Bos taurus SEC24 homolog D, COPII coat complex component (SEC24D) [F1MV07]

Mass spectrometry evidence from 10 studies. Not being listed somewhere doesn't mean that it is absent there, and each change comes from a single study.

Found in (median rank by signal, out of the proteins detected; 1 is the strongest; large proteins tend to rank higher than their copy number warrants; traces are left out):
- submandibular gland | rank 440 of 3100 (1 study)
- anterior pituitary | rank 690 of 3800 (1 study)
- granulosa cells | rank 820 of 4100 (1 study)
- myoblasts | rank 1300 of 4800 (1 study)
- endometrial epithelial cells | rank 840 of 1700 (1 study)
- arcuate nucleus | rank 1900 of 4300 (1 study)
- MDBK cells | rank 1700 of 3100 (1 study)
- testis | rank 2100 of 4400 (1 study)
- MDBK cells (Bos taurus with Caprine alphaherpesvirus 1) | rank 1900 of 3100 (1 study)
- kidney | rank 2500 of 5200 (1 study)

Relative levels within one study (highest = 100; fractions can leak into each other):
- oviduct decellularized extracellular matrix 100, endometrium decellularized extracellular matrix 73, ovarian medulla decellularized extracellular matrix 36, ovarian cortex decellularized extracellular matrix 34